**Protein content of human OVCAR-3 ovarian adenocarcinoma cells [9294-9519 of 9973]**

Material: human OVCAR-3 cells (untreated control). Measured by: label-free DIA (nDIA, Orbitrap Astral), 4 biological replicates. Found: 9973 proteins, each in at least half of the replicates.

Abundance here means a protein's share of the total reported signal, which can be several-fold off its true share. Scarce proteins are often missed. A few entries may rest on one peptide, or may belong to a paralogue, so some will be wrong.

Rank	Symbol	Accession	Protein name	Amount (ppm)	Detected in
9294	METTL6	Q8TCB7	tRNA N(3)-cytidine methyltransferase METTL6	2	4/4
9295	ARSD	P51689	Arylsulfatase D	2	4/4
9296	PRR14	Q9BWN1	Proline-rich protein 14	2	4/4
9297	SGPP2	Q8IWX5	Sphingosine-1-phosphate phosphatase 2	2	4/4
9298	C2orf68	Q2NKX9	UPF0561 protein C2orf68	2	4/4
9299	CDK14	O94921	Cyclin-dependent kinase 14	2	4/4
9300	NIPA2	Q8N8Q9	Magnesium transporter NIPA2	2	4/4
9301	HYAL2	Q12891	Hyaluronidase-2	2	4/4
9302	ZNF771	Q7L3S4	Zinc finger protein 771	2	4/4
9303	ZNF639	Q9UID6	Zinc finger protein 639	2	4/4
9304	ANKRD33B	A6NCL7	Ankyrin repeat domain-containing protein 33B	2	4/4
9305	SPHK1	Q9NYA1	Sphingosine kinase 1	2	4/4
9306	MRNIP	Q6NTE8	MRN complex-interacting protein	1.9	4/4
9307	DZANK1	Q9NVP4	Double zinc ribbon and ankyrin repeat-containing protein 1	1.9	4/4
9308	HS6ST2	Q96MM7	Heparan-sulfate 6-O-sulfotransferase 2	1.9	4/4
9309	KCNQ5	Q9NR82	Potassium voltage-gated channel subfamily KQT member 5	1.9	4/4
9310	ZMYM5	Q9UJ78	Zinc finger MYM-type protein 5	1.9	3/4
9311	WBP1L	Q9NX94	WW domain binding protein 1-like	1.9	4/4
9312	LRP4	O75096	Low-density lipoprotein receptor-related protein 4	1.9	4/4
9313	CCDC32	Q9BV29	Coiled-coil domain-containing protein 32	1.9	4/4
9314	C1orf21	Q9H246	Uncharacterized protein C1orf21	1.9	4/4
9315	STC2	O76061	Stanniocalcin-2	1.9	4/4
9316	SOX4	Q06945	Transcription factor SOX-4	1.9	4/4
9317	JDP2	Q8WYK2	Jun dimerization protein 2	1.9	4/4
9318	TCF7L2	Q9NQB0	Transcription factor 7-like 2	1.9	4/4
9319	CALB2	P22676	Calretinin	1.9	4/4
9320	NKAPD1	Q6ZUT1	Uncharacterized protein NKAPD1	1.9	4/4
9321	JARID2	Q92833	Protein Jumonji	1.9	4/4
9322	FBXW4	P57775	F-box/WD repeat-containing protein 4	1.9	4/4
9323	SNRNP35	Q16560	U11/U12 small nuclear ribonucleoprotein 35 kDa protein	1.9	4/4
9324	INPP5J	Q15735	Phosphatidylinositol 4,5-bisphosphate 5-phosphatase A	1.9	4/4
9325	CABLES2	Q9BTV7	CDK5 and ABL1 enzyme substrate 2	1.9	4/4
9326	ZNF219	Q9P2Y4	Zinc finger protein 219	1.9	4/4
9327	MYL4	P12829	Myosin light chain 4	1.9	3/4
9328	REXO5	Q96IC2	RNA exonuclease 5	1.9	4/4
9329	TVP23C	Q96ET8	Golgi apparatus membrane protein TVP23 homolog C	1.9	4/4
9330	ST6GALNAC4	Q9H4F1	Alpha-N-acetyl-neuraminyl-2,3-beta-galactosyl-1,3-N-acetyl-galactosaminide alpha-2,6-sialyltransferase	1.9	4/4
9331	COX10	Q12887	Protoheme IX farnesyltransferase, mitochondrial	1.9	4/4
9332	VWA1	Q6PCB0	von Willebrand factor A domain-containing protein 1	1.9	4/4
9333	DCD	P81605	Dermcidin	1.9	4/4
9334	C2orf42	Q9NWW7	Uncharacterized protein C2orf42	1.9	4/4
9335	TAF1A	Q15573	TATA box-binding protein-associated factor RNA polymerase I subunit A	1.9	4/4
9336	TPCN2	Q8NHX9	Two pore channel protein 2	1.9	4/4
9337	INAVA	Q3KP66	Innate immunity activator protein	1.9	4/4
9338	C1QTNF3	Q9BXJ4	Complement C1q tumor necrosis factor-related protein 3	1.9	4/4
9339	SERAC1	Q96JX3	Protein SERAC1	1.9	4/4
9340	PLEKHA4	Q9H4M7	Pleckstrin homology domain-containing family A member 4	1.9	4/4
9341	KCNK6	Q9Y257	Potassium channel subfamily K member 6	1.9	4/4
9342	ZNF589	Q86UQ0	Zinc finger protein 589	1.9	4/4
9343	IFT70B	Q8N4P2	Intraflagellar transport protein 70B	1.9	4/4
9344	ADAMTSL3	P82987	ADAMTS-like protein 3	1.9	4/4
9345	CDKN3	Q16667	Cyclin-dependent kinase inhibitor 3	1.9	4/4
9346	PLEKHG5	O94827	Pleckstrin homology domain-containing family G member 5	1.9	4/4
9347	NUDT18	Q6ZVK8	8-oxo-dGDP phosphatase NUDT18	1.9	4/4
9348	NEK8	Q86SG6	Serine/threonine-protein kinase Nek8	1.9	4/4
9349	LHX1	P48742	LIM/homeobox protein Lhx1	1.9	4/4
9350	ARV1	Q9H2C2	Protein ARV1	1.9	4/4
9351	ST6GALNAC5	Q9BVH7	Alpha-N-acetylgalactosaminide alpha-2,6-sialyltransferase 5	1.9	4/4
9352	NEIL3	Q8TAT5	Endonuclease 8-like 3	1.9	4/4
9353	TAF11	Q15544	Transcription initiation factor TFIID subunit 11	1.9	4/4
9354	RILPL2	Q969X0	RILP-like protein 2	1.9	4/4
9355	TMOD2	Q9NZR1	Tropomodulin-2	1.9	4/4
9356	UPP2	O95045	Uridine phosphorylase 2	1.9	4/4
9357	BRF2	Q9HAW0	Transcription factor IIIB 50 kDa subunit	1.9	4/4
9358	MKNK2	Q9HBH9	MAP kinase-interacting serine/threonine-protein kinase 2	1.9	4/4
9359	RNF146	Q9NTX7	E3 ubiquitin-protein ligase RNF146	1.9	4/4
9360	E2F1	Q01094	Transcription factor E2F1	1.9	3/4
9361	PRR5	P85299	Proline-rich protein 5	1.9	4/4
9362	MYNN	Q9NPC7	Myoneurin	1.9	4/4
9363	GRB14	Q14449	Growth factor receptor-bound protein 14	1.9	4/4
9364	IL17RA	Q96F46	Interleukin-17 receptor A	1.9	4/4
9365	ANO8	Q9HCE9	Anoctamin-8	1.9	4/4
9366	PLEK	P08567	Pleckstrin	1.8	4/4
9367	KIAA0232	Q92628	Uncharacterized protein KIAA0232	1.8	4/4
9368	LIPT2	A6NK58	Octanoyl-[acyl-carrier-protein]:protein N-octanoyltransferase LIPT2, mitochondrial	1.8	4/4
9369	NFIL3	Q16649	Nuclear factor interleukin-3-regulated protein	1.8	4/4
9370	ZXDC	Q2QGD7	Zinc finger protein ZXDC	1.8	4/4
9371	SHROOM1	Q2M3G4	Protein Shroom1	1.8	4/4
9372	SAMD12	Q8N8I0	Sterile alpha motif domain-containing protein 12	1.8	4/4
9373	ARAP2	Q8WZ64	Arf-GAP with Rho-GAP domain, ANK repeat and PH domain-containing protein 2	1.8	4/4
9374	RUBCN	Q92622	Run domain Beclin-1-interacting and cysteine-rich domain-containing protein	1.8	4/4
9375	BARX2	Q9UMQ3	Homeobox protein BarH-like 2	1.8	4/4
9376	MIER2	Q8N344	Mesoderm induction early response protein 2	1.8	4/4
9377	ZNF358	Q9NW07	Zinc finger protein 358	1.8	4/4
9378	SRSF8	Q9BRL6	Serine/arginine-rich splicing factor 8	1.8	4/4
9379	MYO18B	Q8IUG5	Unconventional myosin-XVIIIb	1.8	2/4
9380	SLC35D2	Q76EJ3	Nucleotide sugar transporter SLC35D2	1.8	4/4
9381	RAD51D	O75771	DNA repair protein RAD51 homolog 4	1.8	4/4
9382	PDZK1	Q5T2W1	Na(+)/H(+) exchange regulatory cofactor NHE-RF3	1.8	4/4
9383	PIP5K1C	O60331	Phosphatidylinositol 4-phosphate 5-kinase type-1 gamma	1.8	4/4
9384	AADAT	Q8N5Z0	Kynurenine/alpha-aminoadipate aminotransferase, mitochondrial	1.8	4/4
9385	ATPSCKMT	Q6P4H8	ATP synthase subunit C lysine N-methyltransferase	1.8	4/4
9386	SLC4A10	Q6U841	Sodium-driven chloride bicarbonate exchanger	1.8	4/4
9387	TGM1	P22735	Protein-glutamine gamma-glutamyltransferase K	1.8	4/4
9388	IMMP1L	Q96LU5	Mitochondrial inner membrane protease subunit 1	1.8	4/4
9389	TESPA1	A2RU30	Protein TESPA1	1.8	4/4
9390	FOXL2	P58012	Forkhead box protein L2	1.8	4/4
9391	S100PBP	Q96BU1	S100P-binding protein	1.8	4/4
9392	PEX7	O00628	Peroxisomal targeting signal 2 receptor	1.8	4/4
9393	ZNF227	Q86WZ6	Zinc finger protein 227	1.8	4/4
9394	ZBTB34	Q8NCN2	Zinc finger and BTB domain-containing protein 34	1.8	4/4
9395	RNF135	Q8IUD6	E3 ubiquitin-protein ligase RNF135	1.8	4/4
9396	TMEM134	Q9H6X4	Transmembrane protein 134	1.8	4/4
9397	PROM2	Q8N271	Prominin-2	1.8	4/4
9398	ZSCAN4	Q8NAM6	Zinc finger and SCAN domain-containing protein 4	1.8	3/4
9399	MOSPD1	Q9UJG1	Motile sperm domain-containing protein 1	1.8	4/4
9400	HUNK	P57058	Hormonally up-regulated neu tumor-associated kinase	1.8	4/4
9401	MAPK11	Q15759	Mitogen-activated protein kinase 11	1.8	4/4
9402	IPPK	Q9H8X2	Inositol-pentakisphosphate 2-kinase	1.8	4/4
9403	CCDC88B	A6NC98	Coiled-coil domain-containing protein 88B	1.8	4/4
9404	SHANK3	Q9BYB0	SH3 and multiple ankyrin repeat domains protein 3	1.8	4/4
9405	TSHZ3	Q63HK5	Teashirt homolog 3	1.8	4/4
9406	CCDC138	Q96M89	Coiled-coil domain-containing protein 138	1.8	4/4
9407	TOGARAM1	Q9Y4F4	TOG array regulator of axonemal microtubules protein 1	1.8	4/4
9408	PIGL	Q9Y2B2	N-acetylglucosaminyl-phosphatidylinositol de-N-acetylase	1.8	4/4
9409	TRMT12	Q53H54	tRNA wybutosine-synthesizing protein 2 homolog	1.8	4/4
9410	FAM118A	Q9NWS6	Protein FAM118A	1.8	4/4
9411	TFEB	P19484	Transcription factor EB	1.8	4/4
9412	ZNF839	A8K0R7	Zinc finger protein 839	1.8	4/4
9413	TNFRSF21	O75509	Tumor necrosis factor receptor superfamily member 21	1.8	4/4
9414	ULK4	Q96C45	Serine/threonine-protein kinase ULK4	1.8	4/4
9415	CMC4	P56277	Cx9C motif-containing protein 4	1.8	4/4
9416	CHST3	Q7LGC8	Carbohydrate sulfotransferase 3	1.8	4/4
9417	DNAAF4	Q8WXU2	Dynein axonemal assembly factor 4	1.8	4/4
9418	RNF115	Q9Y4L5	E3 ubiquitin-protein ligase RNF115	1.7	4/4
9419	DNAL1	Q4LDG9	Dynein axonemal light chain 1	1.7	4/4
9420	MEGF8	Q7Z7M0	Multiple epidermal growth factor-like domains protein 8	1.7	4/4
9421	REV1	Q9UBZ9	DNA repair protein REV1	1.7	3/4
9422	ZNF184	Q99676	Zinc finger protein 184	1.7	4/4
9423	FRS3	O43559	Fibroblast growth factor receptor substrate 3	1.7	4/4
9424	RUNX3	Q13761	Runt-related transcription factor 3	1.7	4/4
9425	FAM234B	A2RU67	Protein FAM234B	1.7	4/4
9426	VSIG10	Q8N0Z9	V-set and immunoglobulin domain-containing protein 10	1.7	4/4
9427	RAB15	P59190	Ras-related protein Rab-15	1.7	4/4
9428	AHRR	A9YTQ3	Aryl hydrocarbon receptor repressor	1.7	3/4
9429	DUS4L	O95620	tRNA-dihydrouridine(20a/20b) synthase [NAD(P)+]-like	1.7	4/4
9430	SEMA3D	O95025	Semaphorin-3D	1.7	4/4
9431	SLC41A2	Q96JW4	Solute carrier family 41 member 2	1.7	4/4
9432	CALCB	P10092	Calcitonin gene-related peptide 2	1.7	4/4
9433	PHC1	P78364	Polyhomeotic-like protein 1	1.7	4/4
9434	ZNF780B	Q9Y6R6	Zinc finger protein 780B	1.7	4/4
9435	GANC	Q8TET4	Neutral alpha-glucosidase C	1.7	3/4
9436	FAM171A1	Q5VUB5	Protein FAM171A1	1.7	4/4
9437	ZDHHC21	Q8IVQ6	Palmitoyltransferase ZDHHC21	1.7	4/4
9438	DMWD	Q09019	Dystrophia myotonica WD repeat-containing protein	1.7	4/4
9439	NAALADL1	Q9UQQ1	Aminopeptidase NAALADL1	1.7	4/4
9440	LUM	P51884	Lumican	1.7	2/4
9441	DCDC2C	A8MYV0	Doublecortin domain-containing protein 2C	1.7	4/4
9442	RNFT1	Q5M7Z0	E3 ubiquitin-protein ligase RNFT1	1.7	4/4
9443	SEMA7A	O75326	Semaphorin-7A	1.7	4/4
9444	SLC23A2	Q9UGH3	Solute carrier family 23 member 2	1.7	4/4
9445	RNF180	Q86T96	E3 ubiquitin-protein ligase RNF180	1.7	4/4
9446	CYREN	Q9BWK5	Cell cycle regulator of non-homologous end joining	1.7	4/4
9447	ZSCAN29	Q8IWY8	Zinc finger and SCAN domain-containing protein 29	1.7	3/4
9448	C2CD2L	O14523	Phospholipid transfer protein C2CD2L	1.7	4/4
9449	KCTD11	Q693B1	BTB/POZ domain-containing protein KCTD11	1.7	4/4
9450	TMEM267	Q0VDI3	Transmembrane protein 267	1.7	4/4
9451	IFT43	Q96FT9	Intraflagellar transport protein 43 homolog	1.7	4/4
9452	ZNF324	O75467	Zinc finger protein 324A	1.7	4/4
9453	KIAA1586	Q9HCI6	E3 SUMO-protein ligase KIAA1586	1.7	4/4
9454	FGFR4	P22455	Fibroblast growth factor receptor 4	1.7	4/4
9455	FURIN	P09958	Furin	1.7	4/4
9456	ERN1	O75460	Serine/threonine-protein kinase/endoribonuclease IRE1	1.7	3/4
9457	DCAF12	Q5T6F0	DDB1- and CUL4-associated factor 12	1.7	4/4
9458	BOK	Q9UMX3	Bcl-2-related ovarian killer protein	1.7	4/4
9459	RHBDD1	Q8TEB9	Rhomboid-related protein 4	1.7	4/4
9460	RNF4	P78317	E3 ubiquitin-protein ligase RNF4	1.7	4/4
9461	POLM	Q9NP87	DNA-directed DNA/RNA polymerase mu	1.7	4/4
9462	PODXL2	Q9NZ53	Podocalyxin-like protein 2	1.6	4/4
9463	SPIN4	Q56A73	Spindlin-4	1.6	3/4
9464	SAMD10	Q9BYL1	Sterile alpha motif domain-containing protein 10	1.6	4/4
9465	DCAF15	Q66K64	DDB1- and CUL4-associated factor 15	1.6	4/4
9466	RELT	Q969Z4	Tumor necrosis factor receptor superfamily member 19L	1.6	4/4
9467	NECAB1	Q8N987	N-terminal EF-hand calcium-binding protein 1	1.6	4/4
9468	FOXN3	O00409	Forkhead box protein N3	1.6	4/4
9469	HNRNPA1L2	Q32P51	Heterogeneous nuclear ribonucleoprotein A1-like 2	1.6	4/4
9470	TTC32	Q5I0X7	Tetratricopeptide repeat protein 32	1.6	4/4
9471	ADGRL3	Q9HAR2	Adhesion G protein-coupled receptor L3	1.6	4/4
9472	ARHGEF35	A5YM69	Rho guanine nucleotide exchange factor 35	1.6	4/4
9473	PTGS2	P35354	Prostaglandin G/H synthase 2	1.6	4/4
9474	RNF144B	Q7Z419	E3 ubiquitin-protein ligase RNF144B	1.6	4/4
9475	DOC2A	Q14183	Double C2-like domain-containing protein alpha	1.6	4/4
9476	RBM43	Q6ZSC3	RNA-binding protein 43	1.6	4/4
9477	HECTD2	Q5U5R9	Probable E3 ubiquitin-protein ligase HECTD2	1.6	4/4
9478	BORCS8	Q96FH0	BLOC-1-related complex subunit 8	1.6	4/4
9479	ZNF814	B7Z6K7	Zinc finger protein 814	1.6	4/4
9480	MSANTD4	Q8NCY6	Myb/SANT-like DNA-binding domain-containing protein 4	1.6	4/4
9481	DYRK2	Q92630	Dual specificity tyrosine-phosphorylation-regulated kinase 2	1.6	4/4
9482	C16orf87	Q6PH81	UPF0547 protein C16orf87	1.6	4/4
9483	C22orf39	Q6P5X5	Synaptic plasticity regulator PANTS	1.6	4/4
9484	CEP68	Q76N32	Centrosomal protein of 68 kDa	1.6	4/4
9485	CCHCR1	Q8TD31	Coiled-coil alpha-helical rod protein 1	1.6	4/4
9486	ZNF224	Q9NZL3	Zinc finger protein 224	1.6	4/4
9487	BTBD7	Q9P203	BTB/POZ domain-containing protein 7	1.6	4/4
9488	SAYSD1	Q9NPB0	SAYSvFN domain-containing protein 1	1.6	4/4
9489	PCBP3	P57721	Poly(rC)-binding protein 3	1.6	4/4
9490	TMEM38A	Q9H6F2	Trimeric intracellular cation channel type A	1.6	4/4
9491	S1PR2	O95136	Sphingosine 1-phosphate receptor 2	1.6	4/4
9492	UBALD2	Q8IYN6	UBA-like domain-containing protein 2	1.6	4/4
9493	PPP1R15B	Q5SWA1	Protein phosphatase 1 regulatory subunit 15B	1.6	4/4
9494	ANKRA2	Q9H9E1	Ankyrin repeat family A protein 2	1.6	4/4
9495	TIMM17A	Q99595	Mitochondrial import inner membrane translocase subunit Tim17-A	1.6	4/4
9496	TTLL5	Q6EMB2	Tubulin polyglutamylase TTLL5	1.6	4/4
9497	TYRO3	Q06418	Tyrosine-protein kinase receptor TYRO3	1.6	4/4
9498	PPP1R1A	Q13522	Protein phosphatase 1 regulatory subunit 1A	1.6	4/4
9499	GPANK1	O95872	G patch domain and ankyrin repeat-containing protein 1	1.6	4/4
9500	TBC1D32	Q96NH3	Protein broad-minded	1.5	4/4
9501	PITPNM3	Q9BZ71	Membrane-associated phosphatidylinositol transfer protein 3	1.5	4/4
9502	KMT2E	Q8IZD2	Inactive histone-lysine N-methyltransferase 2E	1.5	3/4
9503	SFI1	A8K8P3	Protein SFI1 homolog	1.5	4/4
9504	MFSD14A	Q96MC6	Hippocampus abundant transcript 1 protein	1.5	4/4
9505	MAGEC2	Q9UBF1	Melanoma-associated antigen C2	1.5	4/4
9506	DISP2	A7MBM2	Protein dispatched homolog 2	1.5	4/4
9507	TPGS2	Q68CL5	Tubulin polyglutamylase complex subunit 2	1.5	4/4
9508	ZNF692	Q9BU19	Zinc finger protein 692	1.5	3/4
9509	GCNT3	O95395	Beta-1,3-galactosyl-O-glycosyl-glycoprotein beta-1,6-N-acetylglucosaminyltransferase 3	1.5	2/4
9510	ITGB3BP	Q13352	Centromere protein R	1.5	4/4
9511	N4BP2L2	Q92802	NEDD4-binding protein 2-like 2	1.5	4/4
9512	BFAR	Q9NZS9	Bifunctional apoptosis regulator	1.5	4/4
9513	ZNF529	Q6P280	Zinc finger protein 529	1.5	4/4
9514	ZGRF1	Q86YA3	5'-3' DNA helicase ZGRF1	1.5	4/4
9515	SPIN3	Q5JUX0	Spindlin-3	1.5	4/4
9516	GLYCTK	Q8IVS8	Glycerate kinase	1.5	4/4
9517	SLC25A31	Q9H0C2	ADP/ATP translocase 4	1.5	4/4
9518	SH2D5	Q6ZV89	SH2 domain-containing protein 5	1.5	4/4
9519	IRF7	Q92985	Interferon regulatory factor 7	1.5	4/4